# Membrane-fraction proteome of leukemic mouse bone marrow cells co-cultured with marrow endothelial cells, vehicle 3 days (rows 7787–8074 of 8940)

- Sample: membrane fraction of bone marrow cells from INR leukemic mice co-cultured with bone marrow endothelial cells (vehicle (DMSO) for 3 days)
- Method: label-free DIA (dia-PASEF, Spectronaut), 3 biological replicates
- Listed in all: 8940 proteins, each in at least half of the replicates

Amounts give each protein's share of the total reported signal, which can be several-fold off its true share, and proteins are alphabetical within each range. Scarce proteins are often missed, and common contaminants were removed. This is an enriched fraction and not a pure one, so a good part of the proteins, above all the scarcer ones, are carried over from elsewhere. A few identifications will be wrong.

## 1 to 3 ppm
Abca9: usual location: membrane; Abhd18: usual location: secreted; Actr5: usual location: nucleus; Acyp2; Adarb1: usual location: nucleus and nucleolus; Afap1l2: usual location: cytoplasm; Aff3: usual location: nucleus; Ap3m2: usual location: Golgi and cytoplasmic vesicle membrane; Apc: usual location: cell junction and adherens junction; Arhgap12; Arhgap21: usual location: Golgi and cell junction; Arhgap24: usual location: cytoplasm and cytoskeleton; Arhgap5: usual location: cytoplasm and cell membrane; Arhgap6: usual location: cytoplasm; Arhgef15: usual location: cell projection and dendrite; Ark2n: usual location: nucleus; Arrdc3: usual location: cytoplasm and cell membrane; Asb3: usual location: cytoplasm; Atf1: usual location: nucleus.
Atg16l2: usual location: cytoplasm and cytosol; Atg4c: usual location: cytoplasm; Atp7b: usual location: Golgi and late endosome; B4galt6: usual location: Golgi; Bahd1: usual location: nucleus and chromosome; Bard1: usual location: nucleus and cytoplasm; Bcar1: usual location: cell junction and focal adhesion; Bcl2l14: usual location: cytoplasm; Bcl9l: usual location: nucleus; Bend3: usual location: nucleus and nucleolus; Bloc1s3: usual location: cytoplasm; Bsn: usual location: cytoplasm and presynaptic active zone; Btrc: usual location: cytoplasm and nucleus; C2cd3: usual location: cytoplasm and cytoskeleton; Camsap2: usual location: cytoplasm and cytoskeleton; Capn15; Ccdc174: usual location: nucleus; Ccdc186; Ccdc28b: usual location: cytoplasm and cytoskeleton.
Ccm2l; Ccne1: usual location: nucleus; Cd200r1: usual location: cell membrane; Cdc42ep4: usual location: endomembrane system and cytoplasm; Cdca7l: usual location: cytoplasm and nucleus; Cenpu: usual location: cytoplasm and nucleus; Cep128: usual location: cytoplasm and cytoskeleton; Cep164: usual location: cytoplasm and cytoskeleton; Cep250: usual location: cytoplasm and perinuclear region; Cep44: usual location: cytoplasm and cytoskeleton; Cep68: usual location: cytoplasm and cytoskeleton; Chn2: usual location: membrane; Chrm3: usual location: cell membrane and postsynaptic cell membrane; Clec4a: usual location: cell membrane; Clec5a: usual location: cell membrane; Col8a1: usual location: secreted and extracellular space; Coq8a: usual location: mitochondrion; Cptp: usual location: cytoplasm and cytosol; Crtc3: usual location: nucleus and cytoplasm.
Cspp1: usual location: cytoplasm and cytoskeleton; Cul9: usual location: cytoplasm; Cyp27a1: usual location: mitochondrion; Ddx10: usual location: cytoplasm and nucleus; Derpc: usual location: nucleus; Dipk2b: usual location: secreted; Dll1: usual location: apical cell membrane and cell junction; Dll4: usual location: cell membrane; Dnajb4: usual location: cytoplasm and cell membrane; Dus1l: usual location: cytoplasm and nucleus; Dusp22: usual location: cytoplasm; Entrep1: usual location: early endosome membrane and late endosome membrane; Epb41l5: usual location: cytoplasm and cell junction; Esr1: usual location: nucleus and cytoplasm; Exo1: usual location: nucleus; Fabp4: usual location: cytoplasm and nucleus; Fam193a; Fam222b; Fbxl3: usual location: nucleus and cytoplasm.
Fbxo25: usual location: nucleus; Fbxo33; Fbxw8: usual location: cytoplasm and perinuclear region; Fem1aa: usual location: mitochondrion and cytoplasm; Fem1b: usual location: cytoplasm and nucleus; Fhip1b; Galr3: usual location: cell membrane; Garin1b: usual location: Golgi; Gatc: usual location: mitochondrion; Gem: usual location: cell membrane; Gid4; Gmeb1: usual location: nucleus and cytoplasm; Gng10: usual location: cell membrane; Gpc3: usual location: cell membrane; Gpr183: usual location: cell membrane; Gstm5: usual location: cytoplasm; Haspin: usual location: nucleus and chromosome; Hbp1: usual location: nucleus; Hcar2: usual location: cell membrane.
Herc6: usual location: cytoplasm and cytosol; Hif1an: usual location: nucleus and cytoplasm; Hipk1: usual location: nucleus and cytoplasm; Hoxc5: usual location: nucleus; Hypk: usual location: nucleus and cytoplasm; Ice2: usual location: nucleus; Ift25: usual location: cell projection and cilium; Ift57: usual location: cell projection and cilium; Iftap; Ighmbp2: usual location: nucleus and cytoplasm; Il7r: usual location: membrane; Ino80: usual location: cytoplasm and nucleus; Ino80c: usual location: nucleus; Insig2: usual location: endoplasmic reticulum; Irf2: usual location: nucleus; Jade2; Kat14: usual location: nucleus and cytoplasm; Kat2b: usual location: nucleus and cytoplasm; Katna1: usual location: cytoplasm and midbody.
Kcnk6: usual location: late endosome membrane and lysosome; Kif17: usual location: cytoplasm and cytoskeleton; Klhdc10: usual location: nucleus and cytoplasm; Klhl20: usual location: cytoplasm and perinuclear region; Klhl7: usual location: nucleus and cytoplasm; Kmt5a: usual location: nucleus and chromosome; Kyat1: usual location: cytoplasm and cytosol; Lmln: usual location: cytoplasm and lipid droplet; Lpar2: usual location: cell surface and cell membrane; Lpar6: usual location: cell membrane; Lrp1b: usual location: membrane; Lrr1: usual location: nucleus; Lrrc1: usual location: cytoplasm and membrane; Ly6d: usual location: cell membrane; Maf1: usual location: nucleus and cytoplasm; Mark4: usual location: cytoplasm and cytoskeleton; Mbd1: usual location: nucleus and chromosome; Mbip: usual location: nucleus and cytoplasm; Mbnl2: usual location: nucleus and cytoplasm.
Mbnl3: usual location: nucleus and cytoplasm; Mcm8: usual location: nucleus and chromosome; Med13: usual location: nucleus; Med13l: usual location: nucleus; Mettl4: usual location: nucleus; Micu3: usual location: mitochondrion; Mis18bp1: usual location: nucleus and chromosome; Mknk1; Mst1: usual location: secreted; Mthfr; Myorg: usual location: nucleus and endoplasmic reticulum; Nabp2: usual location: nucleus; Nckap5l: usual location: cytoplasm and cytoskeleton; Nedd9: usual location: cytoplasm and cell cortex; Neurl2: usual location: cytoplasm; Neurl3: usual location: cytoplasm; Nfe2: usual location: nucleus and pml body; Nfil3: usual location: nucleus; Nhej1: usual location: nucleus and chromosome.
Nhsl3; Nmrk1; Nos2: usual location: cytoplasm and cytosol; Npdc1: usual location: membrane; Nphp1: usual location: cell junction and adherens junction; Nradd: usual location: cell membrane and nucleus; Nsun5: usual location: nucleus and nucleolus; Nt5m: usual location: mitochondrion; Nts: usual location: secreted and cytoplasmic vesicle; Nudt12: usual location: cytoplasm and peroxisome; P4htm: usual location: endoplasmic reticulum; Pacsin3: usual location: cytoplasm and cell membrane; Paqr3: usual location: Golgi; Pard6b: usual location: cytoplasm and cell membrane; Pcbp3: usual location: cytoplasm; Pcsk7: usual location: Golgi; Pde7a: usual location: cytoplasm and cytosol; Per1: usual location: nucleus and cytoplasm; Phospho2.
Pja2: usual location: cytoplasm and cell membrane; Pkp4: usual location: cell junction and desmosome; Plbd1: usual location: lysosome; Plekho1: usual location: cell membrane and nucleus; Ppp1r16a: usual location: cell membrane; Ppp2r5b: usual location: cytoplasm; Ppp3cc: usual location: mitochondrion; Prag1: usual location: cytoplasm and nucleus; Ptafr: usual location: cell membrane; Ptpn18: usual location: nucleus and cytoplasm; Q9CWB7 (Glutaredoxin-like protein C5orf63 homolog); Rad54l: usual location: nucleus; Rasgrp4: usual location: cytoplasm and cell membrane; Rbpms2: usual location: cytoplasm and nucleus; Rcbtb1: usual location: nucleus; Recql5: usual location: nucleus and nucleoplasm; Repin1: usual location: nucleus and cytoplasm; Rfng: usual location: Golgi; Rfxap: usual location: nucleus.
Rgl3; Rgs12: usual location: nucleus and cytoplasm; Rgs3: usual location: cytoplasm and cell membrane; Rit1: usual location: cell membrane; Rlig1; Rmi1: usual location: nucleus; Rnf10: usual location: cytoplasm and nucleus; Rnf168: usual location: nucleus; Rnf220: usual location: cytoplasm and nucleus; Rps6kc1: usual location: cytoplasm and membrane; Rwdd2a; S1pr2: usual location: cell membrane; Samtor; Sapcd2: usual location: cytoplasm and nucleus; Sass6: usual location: cytoplasm and cytoskeleton; Satb1: usual location: nucleus and pml body; Sav1: usual location: nucleus and cytoplasm; Sesn1: usual location: nucleus and cytoplasm; Sgcd: usual location: cell membrane and sarcolemma.
Shb: usual location: cytoplasm and cell membrane; Shisa5: usual location: endoplasmic reticulum and nucleus; Shpk: usual location: cytoplasm; Simc1: usual location: nucleus and pml body; Sipa1l3: usual location: apical cell membrane; Skp2: usual location: cytoplasm and nucleus; Skt: usual location: cytoplasm and cytoskeleton; Slc30a4: usual location: endosome membrane and late endosome membrane; Slc35b3: usual location: Golgi; Slc35d1: usual location: endoplasmic reticulum; Slc52a2: usual location: cell membrane; Smn1: usual location: nucleus and gem; Smtn: usual location: cytoplasm and cytoskeleton; Snapc1: usual location: nucleus; Snx21: usual location: cytoplasmic vesicle membrane and early endosome membrane; Snx7: usual location: early endosome membrane; Sp4: usual location: nucleus; Spred1: usual location: cell membrane and membrane; Spry4: usual location: cytoplasm and cell projection.
Srr; St3gal3: usual location: membrane and Golgi; St3gal6: usual location: Golgi; St6gal1: usual location: Golgi and secreted; Stradb: usual location: nucleus and cytoplasm; Styk1: usual location: membrane; Syn3: usual location: cytoplasmic vesicle and secretory vesicle; Tasl: usual location: lysosome and endosome membrane; Tasp1; Tbc1d14: usual location: Golgi; Tbc1d7: usual location: lysosome and cytoplasmic vesicle; Tbxa2r: usual location: cell membrane; Tcf7l2: usual location: nucleus and pml body; Tctn2: usual location: membrane and cytoplasm; Tent4a: usual location: cytoplasm and nucleus; Tet2: usual location: nucleus and chromosome; Tfpi: usual location: secreted; Thap12; Thtpa: usual location: cytoplasm.
Ticrr: usual location: nucleus; Timm8b: usual location: mitochondrion; Tlr3: usual location: endoplasmic reticulum and endosome membrane; Tmem51: usual location: membrane; Tmem82: usual location: membrane; Tnfrsf18: usual location: cell membrane and secreted; Tnfrsf22: usual location: cell membrane and secreted; Tnfsf10: usual location: cell membrane and secreted; Tnik: usual location: nucleus and cytoplasm; Tnip1: usual location: cytoplasm and nucleus; Tnk2: usual location: cell membrane and nucleus; Tnks: usual location: cytoplasm and Golgi; Tnrc6b: usual location: cytoplasm and p-body; Tpgs1: usual location: cytoplasm and cytoskeleton; Tprn: usual location: cell projection and stereocilium; Traf3: usual location: cytoplasm and endosome; Trem1: usual location: cell membrane; Trim37: usual location: chromosome and cytoplasm; Trmt44: usual location: cytoplasm.
Tspan5: usual location: cell membrane; Ttc12: usual location: cytoplasm; Tuba1c: usual location: cytoplasm and cytoskeleton; Txnl4b: usual location: nucleus; Uhmk1: usual location: nucleus; Unk: usual location: cytoplasm; Usp18; Utp11: usual location: nucleus and nucleolus; Uvssa: usual location: chromosome; Vill; Vps54: usual location: Golgi and membrane; Zc3h12d: usual location: cytoplasm and p-body; Zcchc2; Zfand1: usual location: cytoplasm and stress granule; Zmynd11: usual location: nucleus and chromosome; Znf106: usual location: nucleus and nucleolus; Znf281: usual location: nucleus; Znf512: usual location: nucleus; Znf574: usual location: nucleus.
Znf609: usual location: nucleus; Znf771: usual location: nucleus; Znrf1: usual location: endosome and lysosome.